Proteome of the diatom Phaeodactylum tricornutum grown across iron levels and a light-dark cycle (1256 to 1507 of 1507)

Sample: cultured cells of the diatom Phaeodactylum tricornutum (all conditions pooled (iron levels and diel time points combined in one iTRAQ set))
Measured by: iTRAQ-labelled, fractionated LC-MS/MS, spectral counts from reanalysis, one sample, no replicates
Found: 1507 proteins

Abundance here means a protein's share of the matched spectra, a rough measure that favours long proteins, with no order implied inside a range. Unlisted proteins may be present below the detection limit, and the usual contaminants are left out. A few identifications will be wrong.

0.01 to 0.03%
gene	accession	protein
ACS	A0A1P8BJV3	Long-chain acyl-CoA synthetase
atp8	A0A6G7IV67	ATPase subunit 8
C7SYH2	C7SYH2	Argonaute-like protein
d9	Q2TNU7	Delta-9-desaturase
DGAT2	I6QM80	Acyltransferase
DXR	B2KJ91	1-deoxy-D-xylulose 5-phosphate reductoisomerase, apicoplastic
IDS	B6DX97	4-hydroxy-3-methylbut-2-enyl diphosphate reductase
MCM7	A0A8J9S116	DNA replication licensing factor MCM7
mnsod	D7F7Y5	Superoxide dismutase
petD	A0A6B9XPC4	Cytochrome b6-f complex subunit 4
PTTT1_LOCUS10488	A0A8J9X2F4	MSL3 chromodomain-like domain-containing protein
PTTT1_LOCUS10704	A0A8J9SH65	Carboxypeptidase
PTTT1_LOCUS10782	A0A8J9T137	Uncharacterized protein
PTTT1_LOCUS11467	A0A8J9T1D6	Cns1/TTC4 wheel domain-containing protein
PTTT1_LOCUS1151	A0A8J9S1C3	DSBA-like thioredoxin domain-containing protein
PTTT1_LOCUS11572	A0A8J9S2Q1	NAD-dependent epimerase/dehydratase domain-containing protein
PTTT1_LOCUS1175	A0A8J9TCF0	NADPH--hemoprotein reductase
PTTT1_LOCUS11869	A0A8J9SHP6	Diacylglycerol O-acyltransferase
PTTT1_LOCUS12041	A0A8J9SZ33	acetyl-CoA C-acyltransferase
PTTT1_LOCUS12057	A0A8J9SHS6	Uncharacterized protein
PTTT1_LOCUS12276	A0A8J9SHV9	UBA domain-containing protein
PTTT1_LOCUS12523	A0A8J9T1V0	SnoaL-like domain-containing protein
PTTT1_LOCUS12771	A0A8J9THN2	Uncharacterized protein
PTTT1_LOCUS12905	A0A8J9SS84	EF-hand domain-containing protein
PTTT1_LOCUS13670	A0A8J9X334	GOLD domain-containing protein
PTTT1_LOCUS14121	A0A8J9SSM9	Uncharacterized protein
PTTT1_LOCUS14154	A0A8J9T9H9	HMG box domain-containing protein
PTTT1_LOCUS14718	A0A8J9X128	alanine--tRNA ligase
PTTT1_LOCUS14726	A0A8J9X394	Protein kinase domain-containing protein
PTTT1_LOCUS14863	A0A8J9X232	Uncharacterized protein
PTTT1_LOCUS14880	A0A8J9S2L5	Uncharacterized protein
PTTT1_LOCUS14960	A0A8J9SSZ9	Aspartate/glutamate/uridylate kinase domain-containing protein
PTTT1_LOCUS15272	A0A8J9X2M9	Isovaleryl-CoA dehydrogenase
PTTT1_LOCUS15450	A0A8J9X5A7	Proteasome activator PA28 C-terminal domain-containing protein
PTTT1_LOCUS15593	A0A8J9TA23	ubiquitinyl hydrolase 1
PTTT1_LOCUS16261	A0A8J9S304	Uncharacterized protein
PTTT1_LOCUS1634	A0A8J9TCL9	Aminoacyl-tRNA synthetase class II (D/K/N) domain-containing protein
PTTT1_LOCUS16344	A0A8J9X2U2	ApaG domain-containing protein
PTTT1_LOCUS16668	A0A8J9X2W0	CMP/dCMP-type deaminase domain-containing protein
PTTT1_LOCUS16678	A0A8J9S353	PNPLA domain-containing protein
PTTT1_LOCUS16704	A0A8J9T3E8	Uncharacterized protein
PTTT1_LOCUS1721	A0A8J9SUH8	Thioredoxin domain-containing protein
PTTT1_LOCUS17365	A0A8J9S3E9	RRM domain-containing protein
PTTT1_LOCUS17706	A0A8J9X2L5	ATP-dependent RNA helicase
PTTT1_LOCUS18195	A0A8J9X2N7	PDZ domain-containing protein
PTTT1_LOCUS18265	A0A8J9X5U1	HTH cro/C1-type domain-containing protein
PTTT1_LOCUS1827	A0A8J9SUJ1	Autophagy-related protein 3
PTTT1_LOCUS18482	A0A8J9X2Q3	Phospholipase/carboxylesterase/thioesterase domain-containing protein
PTTT1_LOCUS18493	A0A8J9SKB2	SEA domain-containing protein
PTTT1_LOCUS18607	A0A8J9TK59	COP9 signalosome complex subunit 1
PTTT1_LOCUS19462	A0A8J9TKG6	Uncharacterized protein
PTTT1_LOCUS19568	A0A8J9S426	Uncharacterized protein
PTTT1_LOCUS1977	A0A8J9X060	Elongation factor Ts, mitochondrial
PTTT1_LOCUS20174	A0A8J9SUX6	Oxidoreductase FAD/NAD(P)-binding domain-containing protein
PTTT1_LOCUS20272	A0A8J9T292	CREG-like beta-barrel domain-containing protein
PTTT1_LOCUS2029	A0A8J9X0T2	Serine hydroxymethyltransferase
PTTT1_LOCUS20849	A0A8J9T2G7	acetate--CoA ligase
PTTT1_LOCUS20880	A0A8J9S4F8	peptidylprolyl isomerase
PTTT1_LOCUS21032	A0A8J9SL63	Thioredoxin domain-containing protein
PTTT1_LOCUS21050	A0A8J9SV90	Vacuolar protein sorting-associated protein 52 homolog
PTTT1_LOCUS21064	A0A8J9S8G5	Uncharacterized protein
PTTT1_LOCUS21081	A0A8J9X4F9	Selenoprotein O
PTTT1_LOCUS21446	A0A8J9T548	P-type sodium-transporting ATPase4
PTTT1_LOCUS21611	A0A8J9SLC9	Serine/threonine-protein phosphatase
PTTT1_LOCUS22072	A0A8J9S5Z9	Dihydroorotate dehydrogenase catalytic domain-containing protein
PTTT1_LOCUS22284	A0A8J9S8V7	Choline/carnitine acyltransferase domain-containing protein
PTTT1_LOCUS22512	A0A8J9S6R9	RNA 3'-terminal phosphate cyclase-like protein
PTTT1_LOCUS22737	A0A8J9TLV0	Uncharacterized protein
PTTT1_LOCUS22763	A0A8J9S541	Uncharacterized protein
PTTT1_LOCUS22877	A0A8J9SLX2	Uncharacterized protein
PTTT1_LOCUS22895	A0A8J9S949	ACB domain-containing protein
PTTT1_LOCUS22946	A0A8J9SW11	Uncharacterized protein
PTTT1_LOCUS23191	A0A8J9T5V9	asparagine--tRNA ligase
PTTT1_LOCUS23215	A0A8J9X3K5	Nicotinate phosphoribosyltransferase
PTTT1_LOCUS23331	A0A8J9X3L5	Uncharacterized protein
PTTT1_LOCUS23403	A0A8J9X425	Transmembrane protein
PTTT1_LOCUS23667	A0A8J9S7B0	Transmembrane protein
PTTT1_LOCUS24063	A0A8J9S7E2	Helicase ATP-binding domain-containing protein
PTTT1_LOCUS2422	A0A8J9SMI8	Arf-GAP domain-containing protein
PTTT1_LOCUS24615	A0A8J9X572	Uncharacterized protein
PTTT1_LOCUS24833	A0A8J9TMV7	Translocation protein SEC62
PTTT1_LOCUS25330	A0A8J9SA42	Translation initiation factor eIF2B subunit beta
PTTT1_LOCUS25443	A0A8J9X7A8	Uncharacterized protein
PTTT1_LOCUS25692	A0A8J9SA99	Uncharacterized protein
PTTT1_LOCUS2598	A0A8J9T4S5	Protein fucoxanthin chlorophyll a/c protein
PTTT1_LOCUS26052	A0A8J9TDZ9	Uncharacterized protein
PTTT1_LOCUS26265	A0A8J9X335	Uncharacterized protein
PTTT1_LOCUS26299	A0A8J9X4L0	Uncharacterized protein
PTTT1_LOCUS26392	A0A8J9S8C8	HMA domain-containing protein
PTTT1_LOCUS26443	A0A8J9X4L9	Carboxyvinyl-carboxyphosphonate phosphorylmutase
PTTT1_LOCUS26504	A0A8J9X349	Uncharacterized protein
PTTT1_LOCUS26709	A0A8J9SAN1	Uncharacterized protein
PTTT1_LOCUS26850	A0A8J9S8I7	Uncharacterized protein
PTTT1_LOCUS26865	A0A8J9SAQ3	VPS9 domain-containing protein
PTTT1_LOCUS2693	A0A8J9SUX5	Uncharacterized protein
PTTT1_LOCUS2700	A0A8J9X2N5	Uncharacterized protein
PTTT1_LOCUS27107	A0A8J9X4R0	Uncharacterized protein
PTTT1_LOCUS27392	A0A8J9SNR7	Secreted protein
PTTT1_LOCUS27534	A0A8J9S8U5	Nitronate monooxygenase
PTTT1_LOCUS27610	A0A8J9S6Z1	Protein kinase domain-containing protein
PTTT1_LOCUS2780	A0A8J9WZL0	Uncharacterized protein
PTTT1_LOCUS28161	A0A8J9SB73	Peptide-methionine (S)-S-oxide reductase
PTTT1_LOCUS28223	A0A8J9SP20	CWF21 domain-containing protein
PTTT1_LOCUS28407	A0A8J9SBA2	FAD-binding domain-containing protein
PTTT1_LOCUS28621	A0A8J9SP68	ABC transporter domain-containing protein
PTTT1_LOCUS28836	A0A8J9T815	Uncharacterized protein
PTTT1_LOCUS29582	A0A8J9TPW9	Uncharacterized protein
PTTT1_LOCUS29656	A0A8J9TPY3	Formyl transferase N-terminal domain-containing protein
PTTT1_LOCUS2970	A0A8J9X0Z1	Elongin-C
PTTT1_LOCUS29844	A0A8J9SBR9	NADH dehydrogenase [ubiquinone] 1 beta subcomplex subunit 11, mitochondrial
PTTT1_LOCUS30059	A0A8J9S7S2	Uncharacterized protein
PTTT1_LOCUS30301	A0A8J9X5A0	Uncharacterized protein
PTTT1_LOCUS30754	A0A8J9X4X4	U3 small nucleolar ribonucleoprotein protein IMP3
PTTT1_LOCUS31363	A0A8J9X6G0	Thioredoxin domain-containing protein
PTTT1_LOCUS31569	A0A8J9S8A3	SIT2-1
PTTT1_LOCUS31578	A0A8J9SZH8	Uncharacterized protein
PTTT1_LOCUS3164	A0A8J9RZK0	Protein pelota homolog
PTTT1_LOCUS31731	A0A8J9T6X2	Uncharacterized protein
PTTT1_LOCUS31788	A0A8J9S9N1	Uncharacterized protein
PTTT1_LOCUS31818	A0A8J9X6J2	Uncharacterized protein
PTTT1_LOCUS3182	A0A8J9X104	DUF711 family protein
PTTT1_LOCUS32955	A0A8J9TGE7	Uncharacterized protein
PTTT1_LOCUS33088	A0A8J9X5Q9	C2 domain-containing protein
PTTT1_LOCUS33491	A0A8J9SB50	Uncharacterized protein
PTTT1_LOCUS33642	A0A8J9S908	Cytidyltransferase-like domain-containing protein
PTTT1_LOCUS33791	A0A8J9X5W0	Uncharacterized protein
PTTT1_LOCUS33809	A0A8J9S927	High light inducible protein
PTTT1_LOCUS33997	A0A8J9SBB4	Spore protein YkvP/CgeB glycosyl transferase-like domain-containing protein
PTTT1_LOCUS34725	A0A8J9TS13	tRNA-binding domain-containing protein
PTTT1_LOCUS3486	A0A8J9SN04	Nucleolar complex protein 2
PTTT1_LOCUS34968	A0A8J9SBN6	Uncharacterized protein
PTTT1_LOCUS3542	A0A8J9X0G1	ABC1 atypical kinase-like domain-containing protein
PTTT1_LOCUS36232	A0A8J9TAH5	Uncharacterized protein
PTTT1_LOCUS36276	A0A8J9S9Z3	Uncharacterized protein
PTTT1_LOCUS36871	A0A8J9THU3	Uncharacterized protein
PTTT1_LOCUS37120	A0A8J9TT07	histidine--tRNA ligase
PTTT1_LOCUS37396	A0A8J9SS78	Uncharacterized protein
PTTT1_LOCUS38	A0A8J9S108	Conserved virulence factor B-like winged helix domain-containing protein
PTTT1_LOCUS38021	A0A8J9TTE6	PRO8NT domain-containing protein
PTTT1_LOCUS38371	A0A8J9X520	Endoplasmic reticulum oxidoreductin 1
PTTT1_LOCUS38597	A0A8J9TIJ5	Large ribosomal subunit protein bL28m
PTTT1_LOCUS38751	A0A8J9SB00	Uncharacterized protein
PTTT1_LOCUS38889	A0A8J9TIN6	CMP/dCMP-type deaminase domain-containing protein
PTTT1_LOCUS39119	A0A8J9X569	Uncharacterized protein
PTTT1_LOCUS39144	A0A8J9X7U2	Uncharacterized protein
PTTT1_LOCUS3926	A0A8J9WZT5	SUN domain-containing protein
PTTT1_LOCUS39589	A0A8J9TBR6	Eukaryotic translation initiation factor 3 subunit E N-terminal domain-containing protein
PTTT1_LOCUS39725	A0A8J9SCI8	Uncharacterized protein
PTTT1_LOCUS3990	A0A8J9SVG0	PSMD12/CSN4-like N-terminal domain-containing protein
PTTT1_LOCUS39970	A0A8J9SF67	CAAX prenyl protease
PTTT1_LOCUS40067	A0A8J9TBX4	Small nuclear ribonucleoprotein Sm D3
PTTT1_LOCUS40900	A0A8J9X747	Ribosomal protein L46 N-terminal domain-containing protein
PTTT1_LOCUS40967	A0A8J9X6P7	Uncharacterized protein
PTTT1_LOCUS41009	A0A8J9TC86	CBS domain-containing protein
PTTT1_LOCUS41277	A0A8J9TCB5	SAP domain-containing protein
PTTT1_LOCUS41749	A0A8J9XAQ5	Tr-type G domain-containing protein
PTTT1_LOCUS4235	A0A8J9T5E2	UBX domain-containing protein
PTTT1_LOCUS42403	A0A8J9TCP9	Rhodanese domain-containing protein
PTTT1_LOCUS4252	A0A8J9WZV9	Phosphoribosylformylglycinamidine synthase N-terminal domain-containing protein
PTTT1_LOCUS42986	A0A8J9TBC5	Uncharacterized protein
PTTT1_LOCUS43126	A0A8J9X7I3	Uncharacterized protein
PTTT1_LOCUS4329	A0A8J9X2Z6	Uncharacterized protein
PTTT1_LOCUS43786	A0A8J9TBN5	UBX domain-containing protein
PTTT1_LOCUS43896	A0A8J9SUJ2	ABC transmembrane type-1 domain-containing protein
PTTT1_LOCUS43910	A0A8J9T456	DUF6824 domain-containing protein
PTTT1_LOCUS44102	A0A8J9TW21	RNA pseudouridine synthase
PTTT1_LOCUS44121	A0A8J9SUM0	Biotin carboxylase
PTTT1_LOCUS44206	A0A8J9SF91	Uncharacterized protein
PTTT1_LOCUS44234	A0A8J9SGR0	Programmed cell death protein 5
PTTT1_LOCUS44574	A0A8J9XBB0	Uncharacterized protein
PTTT1_LOCUS4460	A0A8J9SVP0	lysine--tRNA ligase
PTTT1_LOCUS44807	A0A8J9TC06	Uncharacterized protein
PTTT1_LOCUS45096	A0A8J9TDL0	Insulinase family protein
PTTT1_LOCUS45229	A0A8J9SV00	Uncharacterized protein
PTTT1_LOCUS45416	A0A8J9SEJ7	Large ribosomal subunit protein uL3m
PTTT1_LOCUS4547	A0A8J9RYY5	Uncharacterized protein
PTTT1_LOCUS4553	A0A8J9SNG5	Uncharacterized protein
PTTT1_LOCUS45727	A0A8J9TL59	Uncharacterized protein
PTTT1_LOCUS46001	A0A8J9TCF7	phosphoserine phosphatase
PTTT1_LOCUS46087	A0A8J9TCG9	Isochorismatase-like domain-containing protein
PTTT1_LOCUS46245	A0A8J9SHF2	Translation initiation factor eIF2B subunit alpha
PTTT1_LOCUS46317	A0A8J9T508	Cation-transporting P-type ATPase N-terminal domain-containing protein
PTTT1_LOCUS46701	A0A8J9SF17	non-specific serine/threonine protein kinase
PTTT1_LOCUS46820	A0A8J9TCS2	HSF-type DNA-binding domain-containing protein
PTTT1_LOCUS4733	A0A8J9WZ56	Nucleolar GTP-binding protein 1
PTTT1_LOCUS47451	A0A8J9X881	ATPase family AAA domain-containing protein
PTTT1_LOCUS47994	A0A8J9T5L7	Molybdate-anion transporter
PTTT1_LOCUS48088	A0A8J9T5M9	Cyclic nucleotide-binding domain-containing protein
PTTT1_LOCUS48214	A0A8J9X7V9	Golgi SNAP receptor complex member 1
PTTT1_LOCUS48607	A0A8J9X9I3	S-adenosylmethionine-dependent methyltransferase domain-containing protein
PTTT1_LOCUS49233	A0A8J9X6U5	aspartate--tRNA ligase
PTTT1_LOCUS4942	A0A8J9T5N7	Uncharacterized protein
PTTT1_LOCUS49526	A0A8J9TDR9	AAA+ ATPase domain-containing protein
PTTT1_LOCUS49632	A0A8J9TF51	Uncharacterized protein
PTTT1_LOCUS49698	A0A8J9T672	Lipoyl-binding domain-containing protein
PTTT1_LOCUS49856	A0A8J9X6Y9	Eukaryotic translation initiation factor 3 30 kDa subunit
PTTT1_LOCUS49866	A0A8J9X9R3	Uncharacterized protein
PTTT1_LOCUS50242	A0A8J9SHP5	Uncharacterized protein
PTTT1_LOCUS50317	A0A8J9SWV5	Uncharacterized protein
PTTT1_LOCUS50672	A0A8J9SWZ4	CRAL-TRIO domain-containing protein
PTTT1_LOCUS50742	A0A8J9SX03	GH16 domain-containing protein
PTTT1_LOCUS51344	A0A8J9X9Z6	Uncharacterized protein
PTTT1_LOCUS51348	A0A8J9TZ12	Histone-lysine N-methyltransferase, H3 lysine-79 specific
PTTT1_LOCUS51460	A0A8J9X8D5	TauD/TfdA-like domain-containing protein
PTTT1_LOCUS51602	A0A8J9TEJ9	Mannosyltransferase
PTTT1_LOCUS52150	A0A8J9SIE2	Uncharacterized protein
PTTT1_LOCUS52572	A0A8J9SIK0	protein disulfide-isomerase
PTTT1_LOCUS527	A0A8J9WZ36	Uncharacterized protein
PTTT1_LOCUS53024	A0A8J9SHD0	Tryptophan synthase beta chain-like PALP domain-containing protein
PTTT1_LOCUS53138	A0A8J9XAB5	diaminopimelate epimerase
PTTT1_LOCUS53176	A0A8J9SIS5	60S ribosomal protein L44
PTTT1_LOCUS53610	A0A8J9SHM5	Ubiquitin carboxyl-terminal hydrolase
PTTT1_LOCUS53760	A0A8J9X8T3	Cytosolic Fe-S cluster assembly factor NUBP1 homolog
PTTT1_LOCUS53899	A0A8J9SY44	Uncharacterized protein
PTTT1_LOCUS53960	A0A8J9SY54	Ribokinase
PTTT1_LOCUS53984	A0A8J9TGL5	SET domain-containing protein
PTTT1_LOCUS54020	A0A8J9SGT4	Lysine 2,3-aminomutase
PTTT1_LOCUS54501	A0A8J9TFV6	Uncharacterized protein
PTTT1_LOCUS54512	A0A8J9X9H1	tRNA-binding domain-containing protein
PTTT1_LOCUS54541	A0A8J9SI59	FHA domain-containing protein
PTTT1_LOCUS54621	A0A8J9XAP1	Mechanosensitive ion channel MscS domain-containing protein
PTTT1_LOCUS54651	A0A8J9SH41	DUF1995 domain-containing protein
PTTT1_LOCUS54879	A0A8J9TH01	RRM domain-containing protein
PTTT1_LOCUS55135	A0A8J9X9L5	Ribosome biogenesis protein NEP1
PTTT1_LOCUS55179	A0A8J9X7X3	indole-3-glycerol-phosphate synthase
PTTT1_LOCUS55333	A0A8J9TG91	Pirin
PTTT1_LOCUS55608	A0A8J9SKU0	Methyltransferase FkbM domain-containing protein
PTTT1_LOCUS5566	A0A8J9X0U9	Carbamoyltransferase
PTTT1_LOCUS55692	A0A8J9U136	ABC transporter domain-containing protein
PTTT1_LOCUS5570	A0A8J9SES7	Phosphoglycerate mutase family protein
PTTT1_LOCUS5826	A0A8J9SEV9	S1 motif domain-containing protein
PTTT1_LOCUS5830	A0A8J9RZD6	Dynamin-type G domain-containing protein
PTTT1_LOCUS6119	A0A8J9S307	40S ribosomal protein S27
PTTT1_LOCUS6705	A0A8J9SP99	Uncharacterized protein
PTTT1_LOCUS7820	A0A8J9SZT2	Uncharacterized protein
PTTT1_LOCUS8140	A0A8J9S3P4	C2H2-type domain-containing protein
PTTT1_LOCUS8408	A0A8J9S089	Phosphoribosyltransferase domain-containing protein
PTTT1_LOCUS8414	A0A8J9S1B3	Uncharacterized protein
PTTT1_LOCUS8551	A0A8J9S0A7	Uncharacterized protein
PTTT1_LOCUS8584	A0A8J9TFK5	Large ribosomal subunit protein uL15/eL18 domain-containing protein
PTTT1_LOCUS8898	A0A8J9X231	phenylalanine--tRNA ligase
PTTT1_LOCUS9386	A0A8J9S1R7	RNA helicase
PTTT1_LOCUS9548	A0A8J9X427	2Fe-2S ferredoxin-type domain-containing protein
PTTT1_LOCUS9809	A0A8J9X449	Uncharacterized protein
PTTT1_LOCUS9829	A0A8J9S1Z0	Uncharacterized protein
Q8LKV0	Q8LKV0	Microsomal cytochrome b5
rpl27	A0A6B9XTD2	Large ribosomal subunit protein bL27c
rps14	A0A6B9XSH8	Small ribosomal subunit protein uS14c
thiG	A0A6B9XR27	Thiazole synthase
U5TRI0	U5TRI0	Long-chain acyl-CoA synthetase 2
ycf35	Q5D705	Uncharacterized protein ycf35
ycf89	A0A6B9XSG1	Ycf89